SPCC14G10.01 Uncharacterized protein C14G10.01 in Schizosaccharomyces pombe [O74414]

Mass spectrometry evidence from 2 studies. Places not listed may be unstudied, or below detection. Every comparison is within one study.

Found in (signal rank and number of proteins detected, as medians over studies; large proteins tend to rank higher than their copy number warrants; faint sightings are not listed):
  cultured cells — no. 2300 of 3600 (1 study)

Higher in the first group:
  phosphate-free medium for 12 h vs before starvation [Schizosaccharomyces pombe whole-cell lysates]: 1.4x
  phosphate-free medium for 24 h vs before starvation [Schizosaccharomyces pombe whole-cell lysates]: 1.6x